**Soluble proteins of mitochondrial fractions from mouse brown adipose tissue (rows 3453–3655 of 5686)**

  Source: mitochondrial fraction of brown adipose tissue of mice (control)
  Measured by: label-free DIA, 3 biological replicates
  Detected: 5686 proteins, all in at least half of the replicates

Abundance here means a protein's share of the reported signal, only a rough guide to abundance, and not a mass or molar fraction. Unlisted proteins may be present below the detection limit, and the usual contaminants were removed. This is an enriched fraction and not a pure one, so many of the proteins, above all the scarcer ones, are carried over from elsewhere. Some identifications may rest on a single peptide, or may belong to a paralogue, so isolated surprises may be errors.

  Pld4 – 5'-3' exonuclease PLD4 [13 ppm, usual location: endoplasmic reticulum and Golgi]
  Bloc1s1 – Biogenesis of lysosome-related organelles complex 1 subunit 1 [13 ppm, usual location: mitochondrion and cytoplasm]
  Tmem134 – Transmembrane protein 134 [13 ppm, usual location: membrane and cytoplasm]
  Ppp5c – Serine/threonine-protein phosphatase 5 [13 ppm, usual location: nucleus and cytoplasm]
  Susd2 – Sushi domain-containing protein 2 [13 ppm, usual location: cell membrane]
  Tinagl1 – Tubulointerstitial nephritis antigen-like [13 ppm, usual location: secreted]
  Itga3 – Integrin alpha-3 [13 ppm, usual location: cell membrane and cell projection]
  Kctd12b – Potassium channel tetramerisation domain-containing 12b [13 ppm]
  Mycbp2 – E3 ubiquitin-protein ligase MYCBP2 [13 ppm, usual location: nucleus and cell projection]
  Hnrnpa0 – Heterogeneous nuclear ribonucleoprotein A0 [13 ppm, usual location: nucleus]
  Cox4i2 – Cytochrome c oxidase subunit 4 isoform 2, mitochondrial [13 ppm, usual location: mitochondrion]
  Ptges – Prostaglandin E synthase [13 ppm, usual location: membrane and cytoplasm]
  Pam – Peptidyl-glycine alpha-amidating monooxygenase [13 ppm, usual location: cytoplasmic vesicle and secretory vesicle membrane]
  Syap1 – Synapse-associated protein 1 [13 ppm, usual location: cytoplasm and perinuclear region]
  Septin4 – Septin-4 [13 ppm, usual location: cytoplasm and cell projection]
  Dtx3l – E3 ubiquitin-protein ligase DTX3L [13 ppm, usual location: cytoplasm and nucleus]
  Prkab1 – 5'-AMP-activated protein kinase subunit beta-1 [13 ppm]
  Diablo – Diablo IAP-binding mitochondrial protein [13 ppm, usual location: mitochondrion and cytoplasm]
  Tspan15 – Tetraspanin-15 [13 ppm, usual location: cell membrane and late endosome membrane]
  Ilf3 – Interleukin enhancer-binding factor 3 [13 ppm, usual location: nucleus and nucleolus]
  Rftn1 – Raftlin [13 ppm, usual location: cell membrane and cytoplasm]
  Micu2 – Calcium uptake protein 2, mitochondrial [13 ppm, usual location: mitochondrion]
  Coro7 – Coronin-7 [13 ppm, usual location: Golgi and cytoplasmic vesicle]
  Taok1 – Serine/threonine-protein kinase TAO1 [13 ppm, usual location: cytoplasm]
  Clta – Clathrin light chain [13 ppm]
  Rapgef1 – Rap guanine nucleotide exchange factor (GEF) 1 [13 ppm]
  Cnot9 – CCR4-NOT transcription complex subunit 9 [13 ppm, usual location: nucleus and cytoplasm]
  Npr1 – Atrial natriuretic peptide receptor 1 [13 ppm, usual location: membrane]
  Tmem50b – Transmembrane protein 50B [13 ppm, usual location: endoplasmic reticulum and Golgi]
  Itga2b – Integrin alpha-IIb [13 ppm, usual location: membrane]
  Tmem268 – Transmembrane protein 268 [13 ppm, usual location: cell membrane]
  Mogat1 – 2-acylglycerol O-acyltransferase 1 [13 ppm, usual location: endoplasmic reticulum]
  Dnajb14 – DnaJ homolog subfamily B member 14 [13 ppm, usual location: endoplasmic reticulum and nucleus]
  Nolc1 – Nucleolar and coiled-body phosphoprotein 1 [13 ppm, usual location: nucleus and nucleolus]
  Celf2 – CUGBP Elav-like family member 2 [13 ppm, usual location: nucleus and cytoplasm]
  Wipi2 – WD repeat domain phosphoinositide-interacting protein 2 [13 ppm, usual location: preautophagosomal structure membrane]
  Col3a1 – Collagen alpha-1(III) chain [13 ppm, usual location: secreted and extracellular space]
  Eif2b5 – Translation initiation factor eIF2B subunit epsilon [13 ppm, usual location: cytoplasm and cytosol]
  Lrrc40 – Leucine-rich repeat-containing protein 40 [13 ppm]
  Strn – Striatin [13 ppm, usual location: cytoplasm and membrane]
  Brox – BRO1 domain-containing protein BROX [12 ppm, usual location: nucleus]
  Myd88 – Myeloid differentiation primary response protein MyD88 [12 ppm, usual location: cytoplasm and nucleus]
  Arsk – Arylsulfatase K [12 ppm, usual location: secreted and lysosome]
  Slc39a10 – Zinc transporter ZIP10 [12 ppm, usual location: cell membrane and apical cell membrane]
  Tlr3 – Toll-like receptor 3 [12 ppm, usual location: endoplasmic reticulum and endosome membrane]
  Eif4e – Eukaryotic translation initiation factor 4E [12 ppm, usual location: cytoplasm and p-body]
  Mylk2 – Myosin light chain kinase 2, skeletal/cardiac muscle [12 ppm, usual location: cytoplasm]
  Eepd1 – Endonuclease/exonuclease/phosphatase family domain-containing protein 1 [12 ppm]
  Cul3 – Cullin-3 [12 ppm, usual location: nucleus and Golgi]
  Alg12 – Dol-P-Man:Man(7)GlcNAc(2)-PP-Dol alpha-1,6-mannosyltransferase [12 ppm, usual location: endoplasmic reticulum]
  Lifr – Leukemia inhibitory factor receptor [12 ppm, usual location: cell membrane and secreted]
  Pdcd10 – Programmed cell death protein 10 [12 ppm, usual location: cytoplasm and Golgi]
  Tcirg1 – V-type proton ATPase subunit a [12 ppm]
  Cebpzos – Protein CEBPZOS [12 ppm, usual location: mitochondrion]
  Cog7 – Conserved oligomeric Golgi complex subunit 7 [12 ppm, usual location: Golgi]
  Mbnl1 – Muscleblind-like protein 1 [12 ppm, usual location: nucleus and cytoplasm]
  Mapre1 – Microtubule-associated protein RP/EB family member 1 [12 ppm, usual location: cytoplasm and cytoskeleton]
  Trim25 – E3 ubiquitin/ISG15 ligase TRIM25 [12 ppm, usual location: cytoplasm and stress granule]
  Mboat7 – Membrane-bound acylglycerophosphatidylinositol O-acyltransferase MBOAT7 [12 ppm, usual location: endoplasmic reticulum]
  Srgap2 – SLIT-ROBO Rho GTPase-activating protein 2 [12 ppm, usual location: cell membrane and cell projection]
  Gys2 – Glycogen [starch] synthase, liver [12 ppm]
  Numbl – Numb-like protein [12 ppm, usual location: cytoplasm]
  Grk3 – G protein-coupled receptor kinase 3 [12 ppm, usual location: postsynapse and presynapse]
  Cln6 – Ceroid-lipofuscinosis, neuronal 6 [12 ppm]
  Cdk17 – Cyclin-dependent kinase 17 [12 ppm]
  Txnrd3 – Thioredoxin reductase 3 [12 ppm, usual location: cytoplasm and nucleus]
  Trappc4 – Trafficking protein particle complex subunit 4 [12 ppm, usual location: postsynaptic cell membrane and Golgi]
  Gp5 – Platelet glycoprotein V [12 ppm, usual location: membrane]
  Bdh1 – D-beta-hydroxybutyrate dehydrogenase, mitochondrial [12 ppm, usual location: mitochondrion]
  P4ha1 – Prolyl 4-hydroxylase subunit alpha-1 [12 ppm, usual location: endoplasmic reticulum]
  Rspry1 – RING finger and SPRY domain-containing protein 1 [12 ppm, usual location: secreted]
  Tshr – Thyrotropin receptor [12 ppm, usual location: cell membrane and basolateral cell membrane]
  Ythdf1 – YTH domain-containing family protein 1 [12 ppm, usual location: cytoplasm and p-body]
  Chchd10 – Coiled-coil-helix-coiled-coil-helix domain-containing 10 [12 ppm]
  Gss – Glutathione synthetase [12 ppm]
  Rac3 – Ras-related C3 botulinum toxin substrate 3 [12 ppm, usual location: cytoplasm and endomembrane system]
  Camp – Cathelicidin antimicrobial peptide [12 ppm, usual location: secreted and vesicle]
  Rogdi – Protein rogdi homolog [12 ppm, usual location: nucleus and presynapse]
  Fut8 – Alpha-(1,6)-fucosyltransferase [12 ppm, usual location: Golgi]
  Fam98c – Family with sequence similarity 98, member C [12 ppm]
  Ccdc80 – Coiled-coil domain-containing protein 80 [12 ppm, usual location: secreted and extracellular space]
  Alg9 – Alpha-1,2-mannosyltransferase ALG9 [12 ppm, usual location: endoplasmic reticulum]
  Dolk – Dolichol kinase [12 ppm, usual location: endoplasmic reticulum]
  Tmsb10 – Thymosin beta-10 [12 ppm, usual location: cytoplasm and cytoskeleton]
  Slc19a1 – Reduced folate transporter [12 ppm, usual location: cell membrane and apical cell membrane]
  Tfg – TFG protein [12 ppm]
  Man2c1 – Alpha-mannosidase 2C1 [12 ppm, usual location: cytoplasm]
  Ap5z1 – AP-5 complex subunit zeta-1 [12 ppm, usual location: cytoplasm and nucleus]
  Tomm34 – Mitochondrial import receptor subunit TOM34 [12 ppm, usual location: cytoplasm and mitochondrion]
  Acta1 – Actin, alpha skeletal muscle [12 ppm, usual location: cytoplasm and cytoskeleton]
  Rnf11 – RING finger protein 11 [12 ppm, usual location: early endosome and recycling endosome]
  Mindy2 – Ubiquitin carboxyl-terminal hydrolase MINDY-2 [12 ppm]
  Xpnpep2 – Xaa-Pro aminopeptidase 2 [12 ppm, usual location: cell membrane]
  Tpd52 – Tumor protein D52 [12 ppm]
  Dennd2d – DENN domain-containing protein 2D [12 ppm, usual location: cytoplasm]
  Tnpo3 – Transportin-3 [12 ppm, usual location: nucleus and cytoplasm]
  Rbfa – Putative ribosome-binding factor A, mitochondrial [12 ppm, usual location: mitochondrion]
  Mtg2 – Mitochondrial ribosome-associated GTPase 2 [12 ppm]
  Bag3 – BAG family molecular chaperone regulator 3 [12 ppm, usual location: nucleus and cytoplasm]
  Washc2 – WASH complex subunit 2 [12 ppm, usual location: early endosome membrane and cell membrane]
  Mgat1 – Alpha-1,3-mannosyl-glycoprotein 2-beta-N-acetylglucosaminyltransferase [12 ppm, usual location: Golgi and cytoplasm]
  Bnip3l – BCL2/adenovirus E1B 19 kDa protein-interacting protein 3-like [12 ppm, usual location: nucleus and endoplasmic reticulum]
  Dhx32 – Putative pre-mRNA-splicing factor ATP-dependent RNA helicase DHX32 [12 ppm, usual location: nucleus and mitochondrion]
  Chmp1a – Charged multivesicular body protein 1a [12 ppm, usual location: cytoplasm and endosome membrane]
  Qtrt1 – Queuine tRNA-ribosyltransferase catalytic subunit 1 [12 ppm, usual location: cytoplasm and mitochondrion]
  Snx18 – Sorting nexin [12 ppm]
  Pcnt – Pericentrin [12 ppm, usual location: cytoplasm and cytoskeleton]
  Ngrn – Neugrin [12 ppm, usual location: nucleus and secreted]
  Fbp2 – Fructose-1,6-bisphosphatase isozyme 2 [12 ppm, usual location: cell junction and cytoplasm]
  Vat1l – Synaptic vesicle membrane protein VAT-1 homolog-like [12 ppm]
  Rcn3 – Reticulocalbin-3 [12 ppm, usual location: endoplasmic reticulum]
  Cog4 – Conserved oligomeric Golgi complex subunit 4 [12 ppm, usual location: cytoplasm and cytosol]
  Dusp22 – Dual specificity protein phosphatase 22 [12 ppm, usual location: cytoplasm]
  Sorbs3 – Vinexin [12 ppm, usual location: cell junction and focal adhesion]
  Dtymk – Thymidylate kinase [12 ppm]
  Chordc1 – Cysteine and histidine-rich domain-containing protein 1 [12 ppm]
  Abcf3 – ATP-binding cassette sub-family F member 3 [12 ppm]
  Gna12 – Guanine nucleotide-binding protein subunit alpha-12 [12 ppm, usual location: cell membrane and lateral cell membrane]
  Ptk2 – Focal adhesion kinase 1 [12 ppm, usual location: cell junction and focal adhesion]
  Gbp5 – Guanylate-binding protein 5 [12 ppm, usual location: cytoplasmic vesicle membrane and Golgi]
  Mospd1 – Motile sperm domain-containing protein 1 [12 ppm, usual location: endoplasmic reticulum and Golgi]
  Slc29a1 – Equilibrative nucleoside transporter 1 [12 ppm, usual location: basolateral cell membrane and apical cell membrane]
  Tmem30a – Cell cycle control protein 50A [12 ppm, usual location: membrane and cell membrane]
  Tep1 – Telomerase protein component 1 [12 ppm, usual location: nucleus and chromosome]
  Afm – Afamin [12 ppm, usual location: secreted]
  Tapt1 – Transmembrane anterior posterior transformation protein 1 [12 ppm, usual location: cytoplasm and cytoskeleton]
  Cd9 – CD9 antigen [12 ppm, usual location: cell membrane and membrane]
  Eif2s3y – Eukaryotic translation initiation factor 2 subunit 3, Y-linked [12 ppm]
  Akr1e2 – 1,5-anhydro-D-fructose reductase [12 ppm, usual location: cytoplasm]
  Gosr2 – Golgi SNAP receptor complex member 2 [12 ppm, usual location: Golgi and endoplasmic reticulum]
  Ptpn1 – Tyrosine-protein phosphatase non-receptor type 1 [12 ppm, usual location: endoplasmic reticulum]
  Homer3 – Homer protein homolog 3 [12 ppm, usual location: cytoplasm and postsynaptic density]
  Deptor – DEP domain-containing mTOR-interacting protein [12 ppm, usual location: lysosome]
  Prelid2 – PRELI domain-containing protein 2 [12 ppm]
  Rint1 – RAD50-interacting protein 1 [12 ppm, usual location: cytoplasm and endoplasmic reticulum]
  Cant1 – Soluble calcium-activated nucleotidase 1 [12 ppm, usual location: endoplasmic reticulum and Golgi]
  Araf – Serine/threonine-protein kinase A-Raf [12 ppm]
  Gfus – GDP-L-fucose synthase [12 ppm]
  Pakap – Paralemmin A kinase anchor protein [12 ppm]
  Prpf8 – Pre-mRNA-processing-splicing factor 8 [12 ppm, usual location: nucleus]
  Tmub1 – Transmembrane and ubiquitin-like domain-containing protein 1 [12 ppm, usual location: membrane and postsynaptic cell membrane]
  Acin1 – Apoptotic chromatin condensation inducer in the nucleus [12 ppm, usual location: nucleus and nucleoplasm]
  Hspb8 – Heat shock protein beta-8 [12 ppm, usual location: cytoplasm and nucleus]
  Myo19 – Unconventional myosin-XIX [12 ppm, usual location: mitochondrion and cytoplasm]
  Rgs19 – Regulator of G-protein signaling 19 [12 ppm, usual location: membrane]
  Prkca – Protein kinase C [12 ppm]
  Arpc5l – Actin-related protein 2/3 complex subunit 5-like protein [12 ppm, usual location: cytoplasm and cytoskeleton]
  Ndufaf8 – NADH dehydrogenase [ubiquinone] 1 alpha subcomplex assembly factor 8 [12 ppm, usual location: mitochondrion]
  Slc9a1 – Sodium/hydrogen exchanger 1 [12 ppm, usual location: cell membrane and basolateral cell membrane]
  Csnk1d – Casein kinase I isoform delta [12 ppm, usual location: cytoplasm and nucleus]
  Ppp4r1 – Serine/threonine-protein phosphatase 4 regulatory subunit 1 [12 ppm]
  Tnfaip8l2 – Tumor necrosis factor alpha-induced protein 8-like protein 2 [12 ppm, usual location: cytoplasm and nucleus]
  Alkbh7 – Alpha-ketoglutarate-dependent dioxygenase alkB homolog 7, mitochondrial [12 ppm, usual location: mitochondrion]
  Tatdn1 – Deoxyribonuclease TATDN1 [12 ppm, usual location: nucleus]
  Stk24 – Serine/threonine-protein kinase 24 [12 ppm, usual location: cytoplasm and nucleus]
  Ptprd – Receptor-type tyrosine-protein phosphatase delta [12 ppm, usual location: membrane]
  Phc1 – Polyhomeotic-like protein 1 [12 ppm, usual location: nucleus]
  Trim2 – Tripartite motif-containing protein 2 [12 ppm, usual location: cytoplasm]
  Ctbp1 – C-terminal-binding protein 1 [12 ppm, usual location: cytoplasm and nucleus]
  Srsf5 – Serine/arginine-rich splicing factor 5 [12 ppm, usual location: nucleus]
  Chil3 – Chitinase-like protein 3 [12 ppm, usual location: secreted and rough endoplasmic reticulum lumen]
  Nup214 – Nuclear pore complex protein Nup214 [12 ppm, usual location: nucleus and nuclear pore complex]
  Atg101 – Autophagy-related protein 101 [12 ppm, usual location: cytoplasm and preautophagosomal structure]
  Uevld – Ubiquitin-conjugating enzyme E2 variant 3 [12 ppm]
  Rnf141 – RING finger protein 141 [12 ppm, usual location: membrane]
  Gsdmd – Gasdermin-D [12 ppm, usual location: cytoplasm and cytosol]
  Kel – Kell blood group glycoprotein homolog [12 ppm, usual location: cell membrane]
  Twnk – Twinkle mtDNA helicase [12 ppm, usual location: mitochondrion]
  Prxl2c – Peroxiredoxin-like 2C [12 ppm]
  Jph2 – Junctophilin-2 [12 ppm, usual location: cell membrane and sarcoplasmic reticulum membrane]
  Ankib1 – Ankyrin repeat and IBR domain-containing protein 1 [12 ppm]
  Pkn2 – Serine/threonine-protein kinase N2 [12 ppm, usual location: cytoplasm and nucleus]
  Urgcp – Up-regulator of cell proliferation [12 ppm, usual location: cytoplasm and nucleus]
  Hfe – Hereditary hemochromatosis protein homolog [12 ppm, usual location: cell membrane]
  Uxt – Protein UXT [12 ppm, usual location: cytoplasm and nucleus]
  Stmn1 – Stathmin [12 ppm, usual location: cytoplasm and cytoskeleton]
  Klb – Beta-klotho [12 ppm, usual location: cell membrane]
  Add2 – Beta-adducin [12 ppm, usual location: cytoplasm and cytoskeleton]
  Hectd3 – E3 ubiquitin-protein ligase HECTD3 [12 ppm, usual location: cytoplasm and perinuclear region]
  Wdfy1 – WD repeat and FYVE domain-containing protein 1 [12 ppm, usual location: early endosome]
  Ttc19 – Tetratricopeptide repeat protein 19, mitochondrial [12 ppm, usual location: mitochondrion]
  Clip1 – CAP-Gly domain-containing linker protein 1 [12 ppm, usual location: cytoplasm and cytoskeleton]
  Cab39l – Calcium-binding protein 39-like [12 ppm]
  Csnk1g1 – Casein kinase I isoform gamma-1 [12 ppm, usual location: cytoplasm]
  Tor2a – Torsin-2A [12 ppm, usual location: endoplasmic reticulum]
  Mettl26 – Methyltransferase-like 26 [12 ppm]
  Vps53 – Vacuolar protein sorting-associated protein 53 homolog [12 ppm, usual location: Golgi and endosome membrane]
  Gla – Alpha-galactosidase A [12 ppm, usual location: lysosome]
  Orm1 – Alpha-1-acid glycoprotein 1 [12 ppm, usual location: secreted]
  Tax1bp1 – Tax1-binding protein 1 homolog [12 ppm, usual location: cytoplasm and mitochondrion]
  Cad – Multifunctional protein CAD [12 ppm, usual location: cytoplasm and nucleus]
  Riok3 – Serine/threonine-protein kinase RIO3 [11 ppm, usual location: cytoplasm]
  Matr3 – Matrin-3 [11 ppm, usual location: nucleus]
  C1ra – Complement C1r-A subcomponent [11 ppm, usual location: secreted and cell surface]
  Ythdf2 – YTH domain-containing family protein 2 [11 ppm, usual location: cytoplasm and cytosol]
  Fap – Prolyl endopeptidase FAP [11 ppm, usual location: cell surface and cell membrane]
  Cog5 – Conserved oligomeric Golgi complex subunit 5 [11 ppm, usual location: cytoplasm and cytosol]
  Adprh – ADP-ribosylhydrolase ARH1 [11 ppm]
  Slc25a13 – Electrogenic aspartate/glutamate antiporter SLC25A13, mitochondrial [11 ppm, usual location: mitochondrion]
  Zranb2 – Zinc finger Ran-binding domain-containing protein 2 [11 ppm, usual location: nucleus]
  Gng11 – Guanine nucleotide-binding protein G(I)/G(S)/G(O) subunit gamma-11 [11 ppm, usual location: cell membrane]
  Lgr6 – Leucine-rich repeat-containing G-protein coupled receptor 6 [11 ppm, usual location: cell membrane]
  Cntnap1 – Contactin-associated protein 1 [11 ppm, usual location: membrane and cell junction]